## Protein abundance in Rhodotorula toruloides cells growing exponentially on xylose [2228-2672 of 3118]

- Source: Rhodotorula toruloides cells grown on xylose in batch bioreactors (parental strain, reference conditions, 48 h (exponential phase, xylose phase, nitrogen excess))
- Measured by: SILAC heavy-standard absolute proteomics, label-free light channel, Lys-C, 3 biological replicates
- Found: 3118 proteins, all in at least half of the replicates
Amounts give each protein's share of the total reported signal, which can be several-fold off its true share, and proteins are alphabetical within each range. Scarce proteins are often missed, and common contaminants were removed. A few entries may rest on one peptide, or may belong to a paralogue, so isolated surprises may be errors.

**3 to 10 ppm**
- CIA1, Probable cytosolic iron-sulfur protein assembly protein 1
- COQ7, 5-demethoxyubiquinone hydroxylase, mitochondrial
- DRE2, Fe-S cluster assembly protein DRE2
- ERB1, Ribosome biogenesis protein ERB1
- PAC1, Nuclear distribution protein PAC1
- RHTO_00034, Alpha-ketoglutarate dependent xanthine dioxygenase
- RHTO_00056, 6-phosphofructo-2-kinase / fructose-2,6-bisphosphatase
- RHTO_00061, Mannan endo-1,4-beta-mannosidase, glycoside hydrolase family 5 protein
- RHTO_00088, Nucleoporin
- RHTO_00092, Protein phosphatase 1 regulatory subunit 7
- RHTO_00100, Oxoglutarate iron-dependent oxygenase
- RHTO_00137, Uncharacterized protein
- RHTO_00157, Dual-specificity kinase
- RHTO_00158, Magnesium-dependent phosphatase-1
- RHTO_00244, RNA-binding protein 25
- RHTO_00254, Chromatin SPT2 family protein
- RHTO_00272, BED-type domain-containing protein
- RHTO_00291, Zn(2)-C6 fungal-type transcription factor
- RHTO_00306, Cell wall integrity signaling protein
- RHTO_00308, Ankyrin repeat protein
- RHTO_00312, Guanine deaminase
- RHTO_00338, RNA helicase
- RHTO_00341, INO80 complex subunit F domain-containing protein
- RHTO_00344, TatD DNase family protein
- RHTO_00360, Ribosome biogenesis factor recycling AAA family ATPase
- RHTO_00371, Mitochondrial inner membrane protease ATP23
- RHTO_00383, Nucleosome remodeling complex ATPase subunit (Snf2h)
- RHTO_00418, DNA-directed RNA polymerase subunit
- RHTO_00429, alpha-1,2-Mannosidase
- RHTO_00431, Ubinuclein middle domain-containing protein
- RHTO_00472, Paired amphipathic helix protein Sin3a
- RHTO_00484, DASH complex subunit ASK1
- RHTO_00487, AGC/YANK protein kinase
- RHTO_00488, UbiE/COQ5 family methyltransferase
- RHTO_00496, RIO kinase 2
- RHTO_00503, Proteophosphoglycan ppg4
- RHTO_00511, Importin 9
- RHTO_00564, NAD dependent oxidoreductase
- RHTO_00642, UDP-glucose:glycoprotein glucosyltransferase
- RHTO_00646, 1-phosphatidylinositol-4-phosphate 5-kinase
- RHTO_00652, Class II aldolase/adducin domain containing protein
- RHTO_00672, Neugrin-related protein
- RHTO_00678, L-serine dehydratase
- RHTO_00747, Allergen
- RHTO_00751, Sorting nexin mvp1
- RHTO_00768, CHL1 helicase
- RHTO_00792, Zinc finger, CCCH-type protein, cps3
- RHTO_00823, Transcription initiation factor TFIIE subunit alpha
- RHTO_00827, Clr2_transil domain-containing protein
- RHTO_00830, Coronin 7
- RHTO_00862, Thiamin pyrophosphokinase-related protein
- RHTO_00864, ATP-binding cassette transporter
- RHTO_00867, Cell division cycle 14
- RHTO_00899, ATP-dependent rna helicase dbp7
- RHTO_00911, Nucleotide-binding protein
- RHTO_00928, Zeta toxin, P-loop nucleoside triphosphate hydrolase
- RHTO_00942, Folic acid synthesis protein
- RHTO_00947, U3 snoRNP-associated protein Rrp5
- RHTO_00964, Exocyst complex component, sec8 subunit
- RHTO_00968, Cell polarity protein, Tea1
- RHTO_00970, Exosome complex protein LRP1
- RHTO_01028, Elongator complex protein 4
- RHTO_01037, Ubiquitin-like protein ATG12
- RHTO_01089, Nucleoside-diphosphate-sugar epimerase
- RHTO_01154, Prenylcysteine oxidase
- RHTO_01161, Uncharacterized protein
- RHTO_01246, Vacuolar import and degradation protein
- RHTO_01260, Protein of UPF0121 family
- RHTO_01261, SH4 domain protein
- RHTO_01273, Uncharacterized protein
- RHTO_01286, SWIB complex BAF60b domain-containing protein
- RHTO_01306, Gamma-glutamylcyclotransferase
- RHTO_01312, Uncharacterized protein
- RHTO_01349, Lactam utilization protein LamB
- RHTO_01350, Urea carboxylase / allophanate hydrolase
- RHTO_01370, Catalase
- RHTO_01371, Protease IV
- RHTO_01378, Laccase
- RHTO_01379, DNA mismatch repair protein MSH2
- RHTO_01387, G2/mitotic-specific cyclin 1/2
- RHTO_01391, Salivary gland secretion 1
- RHTO_01413, Exosome complex component RRP46
- RHTO_01442, Cohesin-associated protein Pds5
- RHTO_01473, DNA helicase
- RHTO_01484, DNA/RNA-binding protein Kin17 containing protein
- RHTO_01499, ER to Golgi transport protein yif1
- RHTO_01539, Transcriptional regulator Medusa
- RHTO_01553, CsbD-like family protein
- RHTO_01563, Serine/threonine protein kinase Chk1
- RHTO_01612, RNA binding motif protein X-linked 2
- RHTO_01623, GTPase activating protein
- RHTO_01664, THUMP domain protein
- RHTO_01674, Ubiquitin carboxyl-terminal hydrolase 16/45
- RHTO_01680, Ammonium transporter
- RHTO_01688, Ras-related GTP-binding protein C
- RHTO_01698, Ribosomal lysine N-methyltransferase 4
- RHTO_01737, SEC8-like domain containing protein
- RHTO_01741, Glutaredoxin domain containing protein
- RHTO_01745, Squalene monooxygenase
- RHTO_01768, Pentafunctional AROM polypeptide
- RHTO_01770, Inositol-1-monophosphatase
- RHTO_01775, Glutamyl-trna synthetase
- RHTO_01789, RNA 3-terminal phosphate cyclase-like protein
- RHTO_01809, Striatin-related protein
- RHTO_01813, DNA-directed RNA polymerase III subunit RPC3
- RHTO_01945, Phospholipid:diacylglycerol acyltransferase
- RHTO_01946, Exocyst complex component SEC5
- RHTO_01958, Peroxin-1
- RHTO_01991, CCCH zinc finger and SMR domain containing protein
- RHTO_01998, Catechol 1,2-dioxygenase
- RHTO_02002, Paf1 family protein
- RHTO_02030, Transcription factor hoxa13, putative
- RHTO_02046, ADP-ribosylation factor-related protein 1
- RHTO_02056, SWI/SNF and RSC complexes subunit Ssr4 C-terminal domain-containing protein
- RHTO_02069, Ubiquitin-protein ligase molybdopterin-converting factor
- RHTO_02083, Mtw1 kinetochore complex, DSN1
- RHTO_02092, Nuclear protein
- RHTO_02100, RNA helicase
- RHTO_02117, Dynein intermediate chain, cytosolic
- RHTO_02130, Dolichyl-phosphate-mannose-protein mannosyltransferase, glycosyltransferase family 39 protein
- RHTO_02162, Bystin
- RHTO_02170, Long chronological lifespan protein 2
- RHTO_02180, tRNA pseudouridine synthase A
- RHTO_02212, S-adenosylmethionine-dependent methyltransferase
- RHTO_02267, Pre-mrna-processing ATP-dependent RNA helicase DDX46/PRP5
- RHTO_02268, Dihydrofolate reductase
- RHTO_02269, Oligosaccharyl transferase STT3 subunit
- RHTO_02281, Mitotic spindle biogenesis protein Spc19
- RHTO_02283, ER to Golgi transport-related protein
- RHTO_02291, Cell differentiation, Rcd1-like protein
- RHTO_02316, PHD finger and BAH domain protein (Snt2)
- RHTO_02322, TPR domain containing protein
- RHTO_02336, Protein HIR
- RHTO_02340, Uncharacterized protein
- RHTO_02367, Trans-aconitate 3-methyltransferase
- RHTO_02392, RNA-binding protein
- RHTO_02395, Mitochondrial ABC transporter ATM
- RHTO_02409, Subtilisin-like protease
- RHTO_02416, Nitrite reductase (NAD(P)H) large subunit
- RHTO_02433, RNA polymerase II subunit A C-terminal domain phosphatase SSU72
- RHTO_02467, Uncharacterized protein
- RHTO_02470, Mitochondrial chaperone BCS1
- RHTO_02502, Spg20 protein
- RHTO_02520, Pin2-interacting protein X1
- RHTO_02536, Saccharopine dehydrogenase / Homospermidine synthase family protein
- RHTO_02544, Protein of glutathione-dependent formaldehyde-activating protein family
- RHTO_02550, Spliceosomal RING finger protein 113A
- RHTO_02583, ABC transporter
- RHTO_02610, KRR1 interacting protein 1
- RHTO_02622, DNA methyltransferase 1-associated protein 1
- RHTO_02633, 6-coumarate-CoA ligase
- RHTO_02648, Indigoidine synthase A family protein
- RHTO_02673, Benzyl alcohol dehydrogenase
- RHTO_02679, Uncharacterized protein
- RHTO_02705, Regulator of G protein signaling superfamily protein
- RHTO_02711, Uncharacterized protein
- RHTO_02731, Cohesin complex subunit SA-1/2
- RHTO_02736, Uncharacterized protein
- RHTO_02742, Polyadenylation factor subunit 2
- RHTO_02774, DEAD/DEAH box type DNA/RNA helicase
- RHTO_02777, Optic atrophy 3-like family protein
- RHTO_02822, Nuclear control of ATPase protein
- RHTO_02852, Double-strand siRNA ribonuclease
- RHTO_02853, Kinetochore-Ndc80 subunit Spc24
- RHTO_02870, Catabolite degradation protein
- RHTO_02879, Mitogen-activated protein kinase kinase kinase 13
- RHTO_02901, Nucleoporin protein Ndc1-Nup family protein
- RHTO_02918, Serine/arginine repetitive matrix protein 2
- RHTO_02931, Actin cytoskeleton organization protein
- RHTO_02951, DEAD (Asp-glu-ala-asp) box containing, RNA helicase
- RHTO_02965, Histone acetyltransferase type B catalytic subunit
- RHTO_02975, C6 transcription factor
- RHTO_02980, Ubiquitin carboxyl-terminal hydrolase
- RHTO_02996, Glycoside hydrolase, family 5
- RHTO_03008, DNA-(apurinic or apyrimidinic site) lyase
- RHTO_03013, Histone demethylase JARID1
- RHTO_03018, Actin-bundling protein
- RHTO_03030, Sit4-associated protein
- RHTO_03035, Zinc finger, PHD-type protein
- RHTO_03041, dTDP-glucose 4,6-dehydratase
- RHTO_03052, UPF0057 family protein
- RHTO_03105, Methylenetetrahydrofolate reductase
- RHTO_03125, 37S ribosomal protein
- RHTO_03143, High-glucose-regulated protein 8
- RHTO_03154, Phospho-2-dehydro-3-deoxyheptonate aldolase
- RHTO_03170, DNA damage-binding protein CMR1
- RHTO_03176, Isoleucyl-trna synthetase
- RHTO_03243, Histone acetyltransferase
- RHTO_03271, Microtubule associated protein
- RHTO_03317, Uncharacterized protein
- RHTO_03318, 6-pyruvoyltetrahydropterin synthase
- RHTO_03357, B-cell receptor-associated protein 31
- RHTO_03362, Component of oligomeric golgi complex 7
- RHTO_03369, Vacuolar protein sorting-associated protein 35
- RHTO_03421, Oxoglutarate/iron-dependent oxygenase
- RHTO_03437, Proteophosphoglycan ppg4
- RHTO_03467, DUF985 and Cupin, RmlC-type domain protein
- RHTO_03471, RNA processing-related mitochondrial RNA degradation
- RHTO_03480, Chromatin structure-remodeling complex subunit RSC9
- RHTO_03489, Ser/thr/tyr protein kinase RAD53
- RHTO_03492, E3 SUMO-protein ligase nse2
- RHTO_03520, CWC16 protein family protein
- RHTO_03555, SNF2 family helicase Ino80
- RHTO_03561, Arsenite-resistance protein 2
- RHTO_03592, Transcription regulator
- RHTO_03616, Uncharacterized protein
- RHTO_03618, Aspartic-type endopeptidase
- RHTO_03622, Exosome complex component RRP41
- RHTO_03657, Very-long-chain (3R)-3-hydroxyacyl-CoA dehydratase
- RHTO_03681, DUF221 domain containing protein
- RHTO_03729, Pre-rRNA processing protein Mrd1
- RHTO_03769, 8-amino-7-oxononanoate synthase
- RHTO_03811, rRNA processing protein Nop9
- RHTO_03840, Lysophospholipase
- RHTO_03851, CCCH zinc finger DNA binding protein
- RHTO_03854, Pleckstrin-like domain-containing protein
- RHTO_03874, Gly-Xaa carboxypeptidase
- RHTO_03885, Mitochondrial carrier protein
- RHTO_03914, Endopolyphosphatase
- RHTO_04015, Mepce protein
- RHTO_04031, Actin regulatory protein
- RHTO_04070, NAD-dependent epimerase/dehydratase
- RHTO_04071, NAD-dependent epimerase/dehydratase
- RHTO_04092, Type A von Willebrand factor and ATPase domain containing protein
- RHTO_04105, Peroxisomal ABC transporter
- RHTO_04128, Ceramide very long chain fatty acid hydroxylase
- RHTO_04134, Trimethyllysine dioxygenase
- RHTO_04136, DNA repair/transcription protein
- RHTO_04147, Modifier of rudimentary, Modr domain protein
- RHTO_04174, Zinc finger protein, nitric oxide synthase-interacting protein
- RHTO_04185, Histone H3
- RHTO_04192, Terpene cyclase/mutase family member
- RHTO_04204, E3 ubiquitin-protein ligase TRIP12
- RHTO_04241, Exocyst complex component sec6
- RHTO_04261, Nuclear transcription factor Y, gamma
- RHTO_04290, ATP-dependent rna helicase rok1
- RHTO_04302, Dephospho-CoA kinase
- RHTO_04306, WD repeat protein 82
- RHTO_04318, Sde2_N_Ubi domain-containing protein
- RHTO_04331, Peptidyl-prolyl cis-trans isomerase, cyclophilin-type
- RHTO_04342, 3-beta hydroxysteroid dehydrogenase/isomerase
- RHTO_04400, Proteophosphoglycan ppg4
- RHTO_04402, Kinesin-like protein
- RHTO_04445, Proteophosphoglycan 5
- RHTO_04453, 2-(3-amino-3-carboxypropyl)histidine synthase subunit 2
- RHTO_04466, Mmc1 C-terminal domain-containing protein
- RHTO_04470, Exocyst complex protein EXO70
- RHTO_04477, Jumonji domain containing protein
- RHTO_04490, GPN-loop GTPase
- RHTO_04491, NADPH:adrenodoxin oxidoreductase, mitochondrial
- RHTO_04494, Non-specific serine/threonine protein kinase
- RHTO_04497, rRNA-processing protein EFG1
- RHTO_04501, rRNA-processing protein
- RHTO_04518, SFP1, transcription regulator
- RHTO_04520, Ras-related protein Rab-18
- RHTO_04546, Small ubiquitin-related modifier 3
- RHTO_04562, Transcription initiation factor TFIID subunit 11
- RHTO_04576, Molybdopterin molybdenumtransferase
- RHTO_04596, U3 small nucleolar RNA-associated protein 4
- RHTO_04602, Phytoene dehydrogenase
- RHTO_04610, DUF155 domain-containing protein
- RHTO_04631, Mitochondrial carrier protein
- RHTO_04637, Vacuolar protein sorting protein DigA
- RHTO_04638, AAA family ATPase
- RHTO_04647, Uncharacterized protein
- RHTO_04675, Hva1_TUDOR domain-containing protein
- RHTO_04707, Catechol dioxygenase
- RHTO_04715, Pseudouridine synthase
- RHTO_04723, Uncharacterized protein
- RHTO_04729, Nuclear RNA export factor 1/2
- RHTO_04739, Lipid-binding START containing protein
- RHTO_04750, Vacuolar protein sorting-associated protein VPS13
- RHTO_04759, C2 domain protein
- RHTO_04812, Bis(5-adenosyl)-triphosphatase
- RHTO_04821, Glyoxalase/bleomycin resistance protein/dioxygenase
- RHTO_04829, DNA ligase
- RHTO_04870, Microsomal epoxide hydrolase
- RHTO_04894, Lipin 1
- RHTO_04906, Endonuclease
- RHTO_04931, DNA-directed RNA polymerase subunit beta
- RHTO_04959, RNA binding protein
- RHTO_04964, 5-formyltetrahydrofolate cyclo-ligase
- RHTO_04972, Rho guanyl-nucleotide exchange factor
- RHTO_05040, Glutamyl-tRNA(Gln) amidotransferase subunit A, mitochondrial
- RHTO_05052, ATPase, AFG1-like protein
- RHTO_05058, Uncharacterized protein
- RHTO_05065, TP53 regulating kinase
- RHTO_05066, Drap deaminase
- RHTO_05071, DNA topoisomerase 2-associated protein PAT1
- RHTO_05140, Glycosyltransferase family 69 protein
- RHTO_05148, Phosphatidylglycerol/phosphatidylinositol transfer protein, Npc2p
- RHTO_05183, Peptidyl-prolyl cis-trans isomerase-like 2
- RHTO_05220, Glutathione S-transferase
- RHTO_05221, Glutathione S-transferase
- RHTO_05237, Flavin containing amine oxidase
- RHTO_05243, Tubulin folding cofactor C
- RHTO_05248, Arp2/3 complex subunit Arc16
- RHTO_05282, U3 small nucleolar RNA-associated protein 15
- RHTO_05296, NADH dehydrogenase (Ubiquinone) 1 alpha subcomplex 13
- RHTO_05348, Pre-rRNA-processing protein PNO1
- RHTO_05396, Nucleolar protein 8
- RHTO_05402, Leucine carboxyl methyltransferase 1
- RHTO_05408, Elongator complex associated protein Kti2
- RHTO_05436, Uncharacterized protein
- RHTO_05439, Set and Cytidine deaminase-like domain containing protein
- RHTO_05456, mRNA-decapping enzyme subunit 2
- RHTO_05465, tRNA (adenine(58)-N(1))-methyltransferase catalytic subunit TRM61
- RHTO_05467, Histidine-specific methyltransferase SAM-dependent domain-containing protein
- RHTO_05477, Nuclear pore complex protein Nup214
- RHTO_05485, Lipase, GDSL domain containing protein, carbohydrate Esterase Family 16 protein
- RHTO_05491, Short-chain dehydrogenase/reductase SDR family protein
- RHTO_05510, Sas10p
- RHTO_05516, Urease
- RHTO_05600, Zinc-binding alcohol dehydrogenase domain-containing protein
- RHTO_05622, RBR-type E3 ubiquitin transferase
- RHTO_05627, Peripilin-like protein
- RHTO_05635, Transcription factor
- RHTO_05659, Peroxisomal biogenesis factor 7
- RHTO_05710, Arginine N-methyltransferase
- RHTO_05716, DNA-directed RNA polymerase II subunit RPB7
- RHTO_05749, Glycosyltransferase family 8 protein
- RHTO_05769, Phospholipase D
- RHTO_05770, Usp (Universal stress protein) family protein
- RHTO_05772, Transcription factor 25 (Basic helix-loop-helix)
- RHTO_05777, Mitochondrial metallopeptidase
- RHTO_05785, ATP-dependent RNA helicase
- RHTO_05794, Pre-rrna processing protein Utp22
- RHTO_05806, Chitin synthase activator
- RHTO_05827, RNA-binding protein
- RHTO_05871, Antiviral helicase SKI2
- RHTO_05875, Transcription initiation factor TFIID component TAF4
- RHTO_05892, Uncharacterized protein
- RHTO_05923, DNA polymerase alpha subunit B
- RHTO_05943, Sulfhydryl oxidase
- RHTO_05954, Uncharacterized protein
- RHTO_05955, Protein arginine methyltransferase NDUFAF7
- RHTO_05959, Cyclin-dependent protein kinase
- RHTO_05991, ATP-dependent rna helicase dbp9
- RHTO_05997, Purine-nucleoside phosphorylase
- RHTO_06030, Exosome complex component RRP40
- RHTO_06031, Transcriptional adapter 2
- RHTO_06054, Phytanoyl-CoA dioxygenase family protein
- RHTO_06059, ATP-dependent DNA helicase Hrp3
- RHTO_06065, Tho complex subunit 7-like protein
- RHTO_06080, MFS monosaccharide transporter
- RHTO_06085, Bulb-type lectin domain containing protein
- RHTO_06095, Glutamate-cysteine ligase catalytic subunit
- RHTO_06144, Integrase zinc-binding domain-containing protein
- RHTO_06195, ABC fatty acid transporter
- RHTO_06196, Trehalose synthase, glycosyltransferase family 4 protein
- RHTO_06223, Extracellular matrix protein 14
- RHTO_06236, Ribosomal protein S8e/ribosomal biogenesis NSA2 family protein
- RHTO_06256, Calcium calmodulin-dependent protein kinase
- RHTO_06263, D-lactate dehydrogenase
- RHTO_06310, Adenylate cyclase
- RHTO_06313, Protein kinase Yak1
- RHTO_06324, Kinetochore protein NDC80
- RHTO_06350, Translation initiation factor IF-2
- RHTO_06360, Oxysterol-binding protein
- RHTO_06361, Alpha/beta fold family hydrolase
- RHTO_06367, DNA polymerase alpha subunit A
- RHTO_06383, Cytochrome P450, family 46, subfamily A (Cholesterol 24(S)-hydroxylase)
- RHTO_06391, Glyceronephosphate O-acyltransferase
- RHTO_06404, Zinc finger, C2H2-type transcription factor
- RHTO_06466, Casein kinase II subunit alpha
- RHTO_06483, Mitochondrial carrier protein
- RHTO_06566, AAA family ATPase
- RHTO_06582, Golgi complex component Cog3
- RHTO_06584, WD-repeat protein
- RHTO_06597, Cleavage and polyadenylation specificity factor subunit 4
- RHTO_06618, Amine oxidase
- RHTO_06620, Protein-serine/threonine kinase
- RHTO_06626, Arrestin-like, N-terminal and Immunoglobulin E-set domain protein
- RHTO_06628, Nucleoside transporter
- RHTO_06645, ADP-ribosylation factor 6
- RHTO_06677, DNA topoisomerase 2
- RHTO_06688, Uncharacterized protein
- RHTO_06689, Pre-mRNA-splicing factor ATP-dependent RNA helicase DHX16
- RHTO_06731, Proteophosphoglycan ppg4
- RHTO_06758, Antiviral protein SKI3
- RHTO_06767, tRNA (M5U54) methyltransferase Trm2
- RHTO_06793, MOSC domain containing protein
- RHTO_06824, Glycosyltransferase family 90 protein
- RHTO_06832, OTU domain-containing protein 6B
- RHTO_06932, Deoxyhypusine synthase
- RHTO_06940, Mitochondrial outer membrane protein IML2
- RHTO_06978, Bud emergence protein 1
- RHTO_07004, AP complex subunit beta
- RHTO_07011, Tho2 protein
- RHTO_07013, WD repeat and SOF domain-containing protein 1, WDSOF1
- RHTO_07015, rRNA processing protein Enp2
- RHTO_07049, U3 snoRNP-associated protein Rrp9
- RHTO_07054, Protein transport protein sec16
- RHTO_07084, Retinol dehydrogenase 10
- RHTO_07125, Aspartic proteinase
- RHTO_07138, Sterol 3-beta-glucosyltransferase
- RHTO_07172, MATH domain-containing protein
- RHTO_07197, 20S-pre-rRNA D-site endonuclease NOB1
- RHTO_07207, Nucleolar protein 14
- RHTO_07221, Protein tyrosine kinase
- RHTO_07242, GYF domain containing protein
- RHTO_07274, Nuclear pore complex, nucleoporin 88 family protein
- RHTO_07280, Protein yippee-like
- RHTO_07288, Cytoplasmic dynein heavy chain 1
- RHTO_07330, Translin-associated factor X
- RHTO_07346, DUF4149 domain-containing protein
- RHTO_07349, AB hydrolase-1 domain-containing protein
- RHTO_07355, COP9 signalosome complex subunit 6
- RHTO_07366, UBA domain-containing protein
- RHTO_07372, Mitogen-activated protein kinase kinase kinase
- RHTO_07373, Neuroguidin-like protein
- RHTO_07415, Protein of Uncharacterized protein family UPF0390
- RHTO_07442, DNA repair protein rad50
- RHTO_07471, Proteophosphoglycan ppg4
- RHTO_07483, Thymidylate synthase
- RHTO_07488, Protein serine/threonine kinase
- RHTO_07535, Fructose-2,6-bisphosphatase
- RHTO_07593, Uncharacterized protein
- RHTO_07595, Mitogen-activated protein kinase kinase 1
- RHTO_07597, Complex 1 LYR protein domain-containing protein
- RHTO_07602, Ubiquitin conjugation factor E4 B
- RHTO_07667, DNA excision repair protein ERCC-2
- RHTO_07676, Uroporphyrin-III C-methyltransferase
- RHTO_07728, Zn(2)-C6 fungal-type transcription factor
- RHTO_07743, Signal peptidase complex catalytic subunit SEC11
- RHTO_07778, Cleavage and polyadenylation specificity factor subunit 2
- RHTO_07786, Proteophosphoglycan ppg4
- RHTO_07788, Protein of CoA-transferase family III
- RHTO_07884, Usp (Universal stress protein) family protein
- RHTO_07889, Zinc-type alcohol dehydrogenase
- RHTO_07897, Histidine kinase
- RHTO_07906, Transcription initiation factor TFIID subunit 12
- RHTO_07949, Oxysterol-binding protein
- RHTO_07991, Glucose repression mediator protein
- RHTO_08010, Cardiolipin synthase
- RHTO_08018, Pre-rRNA-processing protein ESF1
- RHTO_08048, Glycoside hydrolase, family 5
- RHTO_08077, Secreted protein
- RHTO_08078, Enhancer of mRNA-decapping protein 3
- RHTO_08082, Geranylgeranyl transferase type-2 subunit alpha
- RHTO_08090, Xaa-pro aminopeptidase
- RHTO_08114, Replication factor C subunit 1
- RHTO_08149, Hydroxymethylbilane synthase
- RHTO_08169, Moybdenum cofactor oxidoreductase
- SPB1, AdoMet-dependent rRNA methyltransferase SPB1